# Heart polar metabolites in male C57BL/6J mice after 30 weeks of high-fat versus control diet

Male C57BL/6J mice ate either a high-fat diet (45% of energy from fat) or a control diet (20% fat) for 30 weeks from 8 weeks of age. Hearts were freeze-clamped at collection and water-soluble metabolites were measured with a targeted positive-mode LC-MS/MS panel. Long-term high-fat feeding causes obesity and insulin resistance in this strain.

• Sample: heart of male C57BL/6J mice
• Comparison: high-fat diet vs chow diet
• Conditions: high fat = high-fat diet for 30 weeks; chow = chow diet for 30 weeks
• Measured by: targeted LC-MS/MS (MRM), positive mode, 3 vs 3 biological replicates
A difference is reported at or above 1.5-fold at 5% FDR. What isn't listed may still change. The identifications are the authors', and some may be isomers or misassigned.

Of 88 compounds compared, 1 was higher and none lower in “high fat” than in “chow”.

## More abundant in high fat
compound	factor	consistent replicates
Thiamine	2.6-fold	3/3

Thiamine (vitamin B1) was higher. The high-sucrose group shows a similar rise, and the combined high-fat high-sucrose group shows a smaller one. The vitamin content of the custom diets may contribute to the rise.